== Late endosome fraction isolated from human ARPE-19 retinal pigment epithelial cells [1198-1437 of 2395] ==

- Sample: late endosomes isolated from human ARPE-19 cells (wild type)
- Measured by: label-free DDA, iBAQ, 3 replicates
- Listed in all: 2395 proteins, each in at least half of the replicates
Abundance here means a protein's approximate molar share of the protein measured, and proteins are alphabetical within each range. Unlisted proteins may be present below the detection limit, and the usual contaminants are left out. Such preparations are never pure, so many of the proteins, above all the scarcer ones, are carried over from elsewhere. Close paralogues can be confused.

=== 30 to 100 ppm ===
- A0A0D9SG07
- ATP-binding cassette sub-family C member 4 (ABCC4) [O15439] | annotated in: basolateral cell membrane and apical cell membrane
- Atypical chemokine receptor 3 (ACKR3) [P25106] | annotated in: cell membrane and early endosome
- Disintegrin and metalloproteinase domain-containing protein 10 (ADAM10) [O14672] | annotated in: cell membrane and Golgi
- Disintegrin and metalloproteinase domain-containing protein 15 (ADAM15) [Q13444] | annotated in: endomembrane system and cell junction
- Disintegrin and metalloproteinase domain-containing protein 17 (ADAM17) [P78536] | annotated in: cell membrane
- N(4)-(beta-N-acetylglucosaminyl)-L-asparaginase (AGA) [P20933] | annotated in: lysosome
- Alkyldihydroxyacetonephosphate synthase, peroxisomal (AGPS) [O00116] | annotated in: peroxisome
- Agrin (AGRN) [O00468] | annotated in: secreted and extracellular space
- Dolichyl-phosphate beta-glucosyltransferase (ALG5) [Q9Y673] | annotated in: endoplasmic reticulum
- Acidic leucine-rich nuclear phosphoprotein 32 family member A (ANP32A) [P39687] | annotated in: nucleus and cytoplasm
- Acidic leucine-rich nuclear phosphoprotein 32 family member B (ANP32B) [Q92688] | annotated in: nucleus and cytoplasm
- Annexin A6 (ANXA6) [P08133] | annotated in: cytoplasm and melanosome
- Annexin A7 (ANXA7) [P20073]
- AP-3 complex subunit sigma-1 (AP3S1) [Q92572] | annotated in: Golgi and cytoplasmic vesicle membrane
- DNA repair nuclease/redox regulator APEX1 (APEX1) [P27695] | annotated in: nucleus and nucleolus
- ADP-ribosylation factor-like protein 1 (ARL1) [P40616] | annotated in: Golgi and membrane
- ADP-ribosylation factor-like protein 5A (ARL5A/ARL5B) [Q9Y689]
- ATP synthase F(1) complex subunit alpha, mitochondrial (ATP5F1A) [P25705] | annotated in: mitochondrion and cell membrane
- Copper-transporting ATPase 1 (ATP7A) [Q04656] | annotated in: Golgi and cell membrane
- Beta-1,3-galactosyltransferase 6 (B3GALT6) [Q96L58] | annotated in: Golgi
- Protein BRICK1 (BRK1) [Q8WUW1] | annotated in: cytoplasm and cytoskeleton
- Calcium-binding protein 39 (CAB39) [Q9Y376] | annotated in: cytoplasm
- Calpain small subunit 1 (CAPNS1) [P04632] | annotated in: cytoplasm and cell membrane
- Cyclin-Y (CCNY) [Q8ND76] | annotated in: cell membrane and nucleus
- Cyclin-Y-like protein 1 (CCNYL1) [Q8N7R7] | annotated in: cell membrane
- CD2-associated protein (CD2AP) [Q9Y5K6] | annotated in: cytoplasm and cytoskeleton
- Cadherin-11 (CDH11) [P55287] | annotated in: cell membrane
- Ceramide synthase 6 (CERS6) [Q6ZMG9] | annotated in: endoplasmic reticulum
- Carbohydrate sulfotransferase 14 (CHST14) [Q8NCH0] | annotated in: Golgi
- H(+)/Cl(-) exchange transporter 6 (CLCN6) [P51797] | annotated in: late endosome membrane
- Claudin-11 (CLDN11) [O75508] | annotated in: cell junction and tight junction
- Clathrin heavy chain 1 (CLTC) [Q00610] | annotated in: cytoplasmic vesicle membrane and membrane
- CKLF-like MARVEL transmembrane domain-containing protein 8 (CMTM8) [Q8IZV2] | annotated in: membrane and cytoplasm
- Calponin-2 (CNN2) [Q99439]
- Metal transporter CNNM3 (CNNM3) [Q8NE01] | annotated in: cell membrane
- Collagen alpha-1(XVIII) chain (COL18A1) [P39060] | annotated in: secreted and extracellular space
- Procollagen galactosyltransferase 1 (COLGALT1) [Q8NBJ5] | annotated in: endoplasmic reticulum
- COMM domain-containing protein 8 (COMMD8) [Q9NX08] | annotated in: cytoplasm and nucleus
- Carnitine O-palmitoyltransferase 1, liver isoform (CPT1A) [P50416] | annotated in: mitochondrion
- Cartilage-associated protein (CRTAP) [O75718] | annotated in: secreted and extracellular space
- Cathepsin Z (CTSZ) [Q9UBR2] | annotated in: lysosome
- Cytochrome b-245 chaperone 1 (CYBC1) [Q9BQA9] | annotated in: endoplasmic reticulum
- Cytochrome c (CYCS) [P99999] | annotated in: mitochondrion
- Cysteine-rich tail protein 1 (CYSRT1) [A8MQ03] | annotated in: cornified envelope
- Drebrin (DBN1) [Q16643] | annotated in: cytoplasm and cell projection
- Drebrin-like protein (DBNL) [Q9UJU6] | annotated in: cytoplasm and cytoskeleton
- Dephospho-CoA kinase domain-containing protein (DCAKD) [Q8WVC6]
- ATP-dependent RNA helicase DDX3X (DDX3X/DDX3Y) [O00571] | annotated in: cell membrane and nucleus
- DENN domain-containing protein 10 (DENND10/DENND10P1) [Q8TCE6] | annotated in: late endosome
- Delta(24)-sterol reductase (DHCR24) [Q15392] | annotated in: endoplasmic reticulum and Golgi
- Dystrophin (DMD) [P11532] | annotated in: cell membrane and sarcolemma
- DnaJ homolog subfamily B member 14 (DNAJB14) [Q8TBM8] | annotated in: endoplasmic reticulum and nucleus
- DnaJ homolog subfamily C member 1 (DNAJC1) [Q96KC8] | annotated in: endoplasmic reticulum and nucleus
- Receptor-binding cancer antigen expressed on SiSo cells (EBAG9) [O00559] | annotated in: Golgi
- Extracellular matrix protein 1 (ECM1) [Q16610] | annotated in: secreted and extracellular space
- Elongation factor 1-gamma (EEF1G) [P26641]
- Protein enabled homolog (ENAH) [Q8N8S7] | annotated in: cytoplasm and cytoskeleton
- Endonuclease domain-containing 1 protein (ENDOD1) [O94919] | annotated in: secreted
- Protein 4.1 (EPB41) [P11171] | annotated in: cytoplasm and cytoskeleton
- Epoxide hydrolase 4 (EPHX4) [Q8IUS5] | annotated in: membrane
- Epidermal growth factor receptor kinase substrate 8 (EPS8) [Q12929] | annotated in: cytoplasm and cell cortex
- Endoplasmic reticulum aminopeptidase 1 (ERAP1) [Q9NZ08] | annotated in: endoplasmic reticulum
- Endoplasmic reticulum lectin 1 (ERLEC1) [Q96DZ1] | annotated in: endoplasmic reticulum
- Protein FAM177A1 (FAM177A1) [Q8N128]
- Prolyl endopeptidase FAP (FAP) [Q12884] | annotated in: cell surface and cell membrane
- F-box/LRR-repeat protein 2 (FBXL2) [Q9UKC9] | annotated in: membrane
- F-box/LRR-repeat protein 20 (FBXL20) [Q96IG2] | annotated in: cytoplasm
- Peptidyl-prolyl cis-trans isomerase FKBP1A (FKBP1A) [P62942] | annotated in: cytoplasm and cytosol
- Ribitol 5-phosphate transferase FKRP (FKRP) [Q9H9S5] | annotated in: Golgi and secreted
- Filamin-C (FLNC) [Q14315] | annotated in: cytoplasm and membrane
- Leucine-rich repeat transmembrane protein FLRT2 (FLRT2) [O43155] | annotated in: cell membrane and endoplasmic reticulum
- Formin-like protein 2 (FMNL2) [Q96PY5] | annotated in: cytoplasm
- FERM domain-containing protein 4A (FRMD4A) [Q9P2Q2] | annotated in: cytoplasm and cytoskeleton
- Ferritin light chain (FTL) [P02792] | annotated in: cytoplasmic vesicle and autophagosome
- Polypeptide N-acetylgalactosaminyltransferase 13 (GALNT13) [Q8IUC8] | annotated in: Golgi
- Glycerophosphodiester phosphodiesterase 1 (GDE1) [Q9NZC3] | annotated in: cell membrane and cytoplasmic vesicle membrane
- Rab GDP dissociation inhibitor beta (GDI2) [P50395] | annotated in: cytoplasm and membrane
- Vitamin K-dependent gamma-carboxylase (GGCX) [P38435] | annotated in: endoplasmic reticulum
- Growth hormone-inducible transmembrane protein (GHITM) [Q9H3K2] | annotated in: mitochondrion
- Glioma pathogenesis-related protein 1 (GLIPR1) [P48060] | annotated in: membrane
- N-acetylglucosamine-1-phosphotransferase subunits alpha/beta (GNPTAB) [Q3T906] | annotated in: Golgi
- Glycerol-3-phosphate acyltransferase 4 (GPAT4) [Q86UL3] | annotated in: endoplasmic reticulum
- Glycogen synthase kinase-3 beta (GSK3B) [P49841] | annotated in: cytoplasm and nucleus
- Glutathione S-transferase omega-1 (GSTO1) [P78417] | annotated in: cytoplasm and cytosol
- PTB domain-containing engulfment adapter protein 1 (GULP1) [Q9UBP9] | annotated in: cytoplasm
- Trifunctional enzyme subunit beta, mitochondrial (HADHB) [P55084] | annotated in: mitochondrion and endoplasmic reticulum
- Protein HEG homolog 1 (HEG1) [Q9ULI3] | annotated in: cell membrane and cell junction
- Hexokinase-1 (HK1) [P19367] | annotated in: mitochondrion and cytoplasm
- HLA class I histocompatibility antigen, alpha chain G (HLA-G) [P17693] | annotated in: cell membrane and endoplasmic reticulum
- Heterogeneous nuclear ribonucleoprotein H (HNRNPH1) [P31943] | annotated in: nucleus and nucleoplasm
- 3-keto-steroid reductase/17-beta-hydroxysteroid dehydrogenase 7 (HSD17B7) [P56937] | annotated in: endoplasmic reticulum
- Heat shock protein beta-1 (HSPB1) [P04792] | annotated in: cytoplasm and nucleus
- Intraflagellar transport protein 46 homolog (IFT46) [Q9NQC8] | annotated in: cytoplasm and cytoskeleton
- Inositol polyphosphate-5-phosphatase A (INPP5A) [Q14642] | annotated in: cell membrane and cell projection
- Insulin receptor (INSR) [P06213] | annotated in: cell membrane and late endosome
- Integrin alpha-7 (ITGA7) [J3KNV4]
- Junction plakoglobin (JUP) [P14923] | annotated in: cell junction and adherens junction
- KN motif and ankyrin repeat domain-containing protein 2 (KANK2) [Q63ZY3] | annotated in: cytoplasm and mitochondrion
- BTB/POZ domain-containing protein KCTD8 (KCTD8) [Q6ZWB6] | annotated in: presynaptic cell membrane and postsynaptic cell membrane
- Kinesin-1 heavy chain (KIF5B) [P33176] | annotated in: cytoplasm and cytoskeleton
- Kin of IRRE-like protein 1 (KIRREL1) [Q96J84] | annotated in: cell membrane
- Laminin subunit gamma-1 (LAMC1) [P11047] | annotated in: secreted and extracellular space
- Glutathione S-transferase LANCL1 (LANCL1) [O43813] | annotated in: cytoplasm and cell membrane
- Lysocardiolipin acyltransferase 1 (LCLAT1) [Q6UWP7] | annotated in: endoplasmic reticulum
- LEM domain-containing protein 2 (LEMD2) [Q8NC56] | annotated in: nucleus and cytoplasm
- LIM and senescent cell antigen-like-containing domain protein 1 (LIMS1) [P48059] | annotated in: cell junction and focal adhesion
- G-protein coupled receptor-associated protein LMBRD2 (LMBRD2) [Q68DH5] | annotated in: cell membrane
- Lysyl oxidase homolog 2 (LOXL2) [Q9Y4K0] | annotated in: secreted and extracellular space
- Lysozyme C (LYZ) [P61626] | annotated in: secreted
- Glycoprotein endo-alpha-1,2-mannosidase (MANEA) [Q5SRI9] | annotated in: Golgi
- Mitochondrial antiviral-signaling protein (MAVS) [Q7Z434] | annotated in: mitochondrion and peroxisome
- Membrane-bound transcription factor site-2 protease (MBTPS2) [O43462] | annotated in: membrane and cytoplasm
- Mucolipin-1 (MCOLN1) [Q9GZU1] | annotated in: late endosome membrane and lysosome
- Malate dehydrogenase, cytoplasmic (MDH1) [P40925] | annotated in: cytoplasm and cytosol
- Multiple epidermal growth factor-like domains protein 9 (MEGF9) [Q9H1U4] | annotated in: membrane
- Mitochondrial fission factor (MFF) [Q9GZY8] | annotated in: mitochondrion and peroxisome
- Major facilitator superfamily domain-containing protein 8 (MFSD8) [Q8NHS3] | annotated in: endosome membrane and lysosome
- Melanoma inhibitory activity protein 2 (MIA2) [Q96PC5] | annotated in: endoplasmic reticulum
- Vacuolar fusion protein MON1 homolog B (MON1B) [Q7L1V2]
- C-1-tetrahydrofolate synthase, cytoplasmic (MTHFD1) [P11586] | annotated in: cytoplasm
- Major vault protein (MVP) [Q14764] | annotated in: cytoplasm and nucleus
- Myosin light chain kinase, smooth muscle (MYLK) [Q15746] | annotated in: cytoplasm and cell projection
- Gamma-soluble NSF attachment protein (NAPG) [Q99747] | annotated in: membrane and Golgi
- Protein NDRG1 (NDRG1) [Q92597] | annotated in: cytoplasm and cytosol
- Nectin-3 (NECTIN3) [Q9NQS3] | annotated in: cell membrane and postsynaptic cell membrane
- Neudesin (NENF) [Q9UMX5] | annotated in: secreted and extracellular space
- Protein Niban 1 (NIBAN1) [Q9BZQ8] | annotated in: cytoplasm and membrane
- Protein Niban 2 (NIBAN2) [Q96TA1] | annotated in: cytoplasm and cytosol
- Neurogenic locus notch homolog protein 2 (NOTCH2) [Q04721] | annotated in: cell membrane and nucleus
- OCIA domain-containing protein 1 (OCIAD1) [Q9NX40] | annotated in: endosome
- Occludin (OCLN) [Q16625] | annotated in: cell membrane and cell junction
- Calcium release-activated calcium channel protein 1 (ORAI1) [Q96D31] | annotated in: cell membrane and basolateral cell membrane
- Oxysterol-binding protein 1 (OSBP) [P22059] | annotated in: cytoplasm and cytosol
- Oxysterol-binding protein-related protein 1 (OSBPL1A) [Q9BXW6] | annotated in: late endosome
- Oxysterol-binding protein-related protein 8 (OSBPL8) [Q9BZF1] | annotated in: endoplasmic reticulum and nucleus
- Proton-activated chloride channel (PACC1) [Q9H813] | annotated in: cell membrane
- Programmed cell death protein 10 (PDCD10) [Q9BUL8] | annotated in: cytoplasm and Golgi
- PDZ and LIM domain protein 7 (PDLIM7) [Q9NR12] | annotated in: cytoplasm and cytoskeleton
- GPI-anchor transamidase (PIGK) [Q92643] | annotated in: endoplasmic reticulum
- GPI-anchor transamidase component PIGT (PIGT) [Q969N2] | annotated in: endoplasmic reticulum
- Phospholipase A and acyltransferase 3 (PLAAT3) [P53816] | annotated in: cell membrane and cytoplasm
- Urokinase plasminogen activator surface receptor (PLAUR) [Q03405] | annotated in: cell membrane and cell projection
- 5'-3' exonuclease PLD3 (PLD3) [Q8IV08] | annotated in: endoplasmic reticulum and lysosome
- Plectin (PLEC) [Q15149] | annotated in: cytoplasm and cytoskeleton
- Pleckstrin homology domain-containing family B member 1 (PLEKHB1) [Q9UF11] | annotated in: membrane and cytoplasm
- Multifunctional procollagen lysine hydroxylase and glycosyltransferase LH3 (PLOD3) [O60568] | annotated in: rough endoplasmic reticulum and endoplasmic reticulum
- Podocalyxin-like protein 2 (PODXL2) [Q9NZ53] | annotated in: membrane
- GDP-fucose protein O-fucosyltransferase 1 (POFUT1) [Q9H488] | annotated in: endoplasmic reticulum
- GDP-fucose protein O-fucosyltransferase 2 (POFUT2) [Q9Y2G5] | annotated in: endoplasmic reticulum and Golgi
- Serum paraoxonase/arylesterase 2 (PON2) [Q15165] | annotated in: membrane
- Serine/threonine-protein phosphatase PP1-gamma catalytic subunit (PPP1CC) [P36873] | annotated in: cytoplasm and nucleus
- Peroxiredoxin-6 (PRDX6) [P30041] | annotated in: cytoplasm and lysosome
- Protein tyrosine phosphatase type IVA 1 (PTP4A1) [Q93096] | annotated in: cell membrane and early endosome
- Glutaminyl-peptide cyclotransferase-like protein (QPCTL) [Q9NXS2] | annotated in: Golgi
- Ras-related protein Rab-33B (RAB33B) [Q9H082] | annotated in: Golgi and preautophagosomal structure membrane
- Ras-related protein Rab-4B (RAB4B) [P61018] | annotated in: cell membrane and early endosome membrane
- Ankycorbin (RAI14) [Q9P0K7] | annotated in: cytoplasm and cytoskeleton
- Ras-related protein Rap-2c (RAP2C) [Q9Y3L5] | annotated in: cytoplasm and recycling endosome membrane
- RB1-inducible coiled-coil protein 1 (RB1CC1) [Q8TDY2] | annotated in: nucleus and cytoplasm
- Reversion-inducing cysteine-rich protein with Kazal motifs (RECK) [O95980] | annotated in: cell membrane
- Transcription factor p65 (RELA) [Q04206] | annotated in: nucleus and cytoplasm
- E3 ubiquitin-protein ligase rififylin (RFFL) [Q8WZ73] | annotated in: cytoplasm and cytosol
- Man(5)GlcNAc(2)-PP-dolichol translocation protein RFT1 (RFT1) [Q96AA3] | annotated in: endoplasmic reticulum
- GTP-binding protein Rheb (RHEB) [Q15382] | annotated in: endomembrane system and lysosome
- Rho-associated protein kinase 2 (ROCK2) [O75116] | annotated in: cytoplasm and cell membrane
- Large ribosomal subunit protein P2 (RPLP2) [P05387]
- Protein S100-A11 (S100A11) [P31949] | annotated in: cytoplasm and nucleus
- Sterol carrier protein 2 (SCP2) [P22307] | annotated in: peroxisome and cytoplasm
- Protein transport protein Sec23B (SEC23B) [Q15437] | annotated in: cytoplasmic vesicle and copii-coated vesicle membrane
- Septin-2 (SEPTIN2) [Q15019] | annotated in: cytoplasm and cytoskeleton
- Septin-9 (SEPTIN9) [Q9UHD8] | annotated in: cytoplasm and cytoskeleton
- Plasminogen activator inhibitor 1 (SERPINE1) [P05121] | annotated in: secreted
- Sphingosine-1-phosphate phosphatase 1 (SGPP1) [Q9BX95] | annotated in: endoplasmic reticulum and cell membrane
- Endophilin-A2 (SH3GL1) [Q99961] | annotated in: cytoplasm and early endosome membrane
- Endophilin-B1 (SH3GLB1) [Q9Y371] | annotated in: cytoplasm and Golgi
- Protein shisa-4 (SHISA4) [Q96DD7] | annotated in: membrane
- SID1 transmembrane family member 2 (SIDT2) [Q8NBJ9] | annotated in: lysosome and cell membrane
- Solute carrier family 12 member 2 (SLC12A2) [P55011] | annotated in: basolateral cell membrane
- Thiamine transporter 1 (SLC19A2) [O60779] | annotated in: cell membrane
- Proton-coupled zinc antiporter SLC30A1 (SLC30A1) [Q9Y6M5] | annotated in: cell membrane and basolateral cell membrane
- Proton-coupled zinc antiporter SLC30A5 (SLC30A5) [Q8TAD4] | annotated in: Golgi and cytoplasmic vesicle
- Zinc transporter 6 (SLC30A6) [Q6NXT4] | annotated in: Golgi
- UDP-N-acetylglucosamine transporter (SLC35A3) [Q9Y2D2] | annotated in: Golgi
- UDP-sugar transporter protein SLC35A5 (SLC35A5) [Q9BS91] | annotated in: Golgi
- Zinc transporter ZIP10 (SLC39A10) [Q9ULF5] | annotated in: cell membrane and apical cell membrane
- Cystine/glutamate transporter (SLC7A11) [Q9UPY5] | annotated in: cell membrane and cell projection
- Sodium/hydrogen exchanger 7 (SLC9A7) [Q96T83] | annotated in: Golgi and recycling endosome membrane
- Sodium/hydrogen exchanger 8 (SLC9A8) [Q9Y2E8] | annotated in: Golgi and endosome
- Acid sphingomyelinase-like phosphodiesterase 3b (SMPDL3B) [Q92485] | annotated in: secreted and cell membrane
- Sorting nexin-1 (SNX1) [Q13596] | annotated in: endosome membrane and Golgi
- Sorting nexin-17 (SNX17) [Q15036] | annotated in: cytoplasm and early endosome
- Sorting nexin-27 (SNX27) [Q96L92] | annotated in: early endosome membrane and cytoplasm
- Sorting nexin-8 (SNX8) [Q9Y5X2] | annotated in: early endosome membrane
- Kunitz-type protease inhibitor 2 (SPINT2) [O43291] | annotated in: cell membrane and cytoplasm
- Sphingosine-1-phosphate transporter SPNS2 (SPNS2) [Q8IVW8] | annotated in: cell membrane and endosome membrane
- Stimulator of interferon genes protein (STING1) [Q86WV6] | annotated in: endoplasmic reticulum and cytoplasm
- Steryl-sulfatase (STS) [P08842] | annotated in: cytoplasmic vesicle and secretory vesicle
- E3 ubiquitin-protein ligase CHIP (STUB1) [Q9UNE7] | annotated in: cytoplasm and nucleus
- Syntaxin-17 (STX17) [P56962] | annotated in: endoplasmic reticulum and smooth endoplasmic reticulum membrane
- Syntaxin-2 (STX2) [P32856] | annotated in: membrane
- Syntaxin-binding protein 6 (STXBP6) [Q8NFX7] | annotated in: cytoplasm and membrane
- Succinate--CoA ligase [GDP-forming] subunit beta, mitochondrial (SUCLG2) [Q96I99] | annotated in: mitochondrion
- Sushi domain-containing protein 5 (SUSD5) [O60279] | annotated in: membrane
- Synaptotagmin-like protein 4 (SYTL4) [Q96C24] | annotated in: membrane and cell membrane
- Transforming acidic coiled-coil-containing protein 1 (TACC1) [O75410] | annotated in: cytoplasm and nucleus
- Antigen peptide transporter 1 (TAP1) [Q03518] | annotated in: endoplasmic reticulum
- Antigen peptide transporter 2 (TAP2) [Q03519] | annotated in: endoplasmic reticulum
- TBC1 domain family member 5 (TBC1D5) [Q92609] | annotated in: endosome membrane and cytoplasmic vesicle
- Transforming growth factor beta-2 proprotein (TGFB2) [P61812] | annotated in: secreted and extracellular space
- Tight junction protein 1 (TJP1) [Q07157] | annotated in: cell membrane and cell junction
- Toll-like receptor 3 (TLR3) [O15455] | annotated in: endoplasmic reticulum and endosome membrane
- Transmembrane protein 120A (TMEM120A) [Q9BXJ8] | annotated in: cell membrane and nucleus
- Transmembrane protein 184B (TMEM184B) [Q9Y519] | annotated in: membrane
- Transmembrane protein 237 (TMEM237) [Q96Q45] | annotated in: membrane and cell projection
- Transmembrane protein 245 (TMEM245) [Q9H330] | annotated in: membrane
- Transmembrane protein 268 (TMEM268) [Q5VZI3] | annotated in: cell membrane
- Thiol S-methyltransferase TMT1A (TMT1A) [Q9H8H3] | annotated in: lipid droplet and endoplasmic reticulum
- Toll-interacting protein (TOLLIP) [Q9H0E2] | annotated in: cytoplasm and endosome
- Mitochondrial import receptor subunit TOM70 (TOMM70) [O94826] | annotated in: mitochondrion
- Torsin-1A (TOR1A) [O14656] | annotated in: endoplasmic reticulum and nucleus
- Trafficking protein particle complex subunit 1 (TRAPPC1) [Q9Y5R8] | annotated in: Golgi and endoplasmic reticulum
- Trafficking protein particle complex subunit 12 (TRAPPC12) [Q8WVT3] | annotated in: endoplasmic reticulum and nucleus
- Trafficking protein particle complex subunit 4 (TRAPPC4) [Q9Y296] | annotated in: postsynaptic cell membrane and Golgi
- Tubulin beta chain (TUBB) [P07437] | annotated in: cytoplasm and cytoskeleton
- Tubulin beta-6 chain (TUBB6) [Q9BUF5] | annotated in: cytoplasm and cytoskeleton
- Dolichyl-diphosphooligosaccharide--protein glycosyltransferase subunit TUSC3 (TUSC3) [Q13454] | annotated in: endoplasmic reticulum
- Uveal autoantigen with coiled-coil domains and ankyrin repeats (UACA) [Q9BZF9] | annotated in: nucleus and cytoplasm
- Ubiquitin-conjugating enzyme E2 D3 (UBE2D3) [P61077] | annotated in: cell membrane and endosome membrane
- Ubiquitin-conjugating enzyme E2 G2 (UBE2G2) [P60604] | annotated in: endoplasmic reticulum and lipid droplet
- Ubiquitin-fold modifier-conjugating enzyme 1 (UFC1) [Q9Y3C8]
- Ufm1-specific protease 2 (UFSP2) [Q9NUQ7] | annotated in: endoplasmic reticulum and cytoplasm
- Vasodilator-stimulated phosphoprotein (VASP) [P50552] | annotated in: cytoplasm and cytoskeleton
- Vacuolar protein sorting-associated protein 35 (VPS35) [Q96QK1] | annotated in: cytoplasm and membrane
- WASH complex subunit 5 (WASHC5) [Q12768] | annotated in: cytoplasm and cytosol
- WD repeat domain phosphoinositide-interacting protein 3 (WDR45B) [Q5MNZ6] | annotated in: preautophagosomal structure and lysosome
- Wolframin (WFS1) [O76024] | annotated in: endoplasmic reticulum and cytoplasmic vesicle
- Protein YIPF1 (YIPF1) [Q9Y548] | annotated in: Golgi and late endosome membrane
- Palmitoyltransferase ZDHHC5 (ZDHHC5) [Q9C0B5] | annotated in: cell membrane and synapse
- Palmitoyltransferase ZDHHC7 (ZDHHC7) [Q9NXF8] | annotated in: Golgi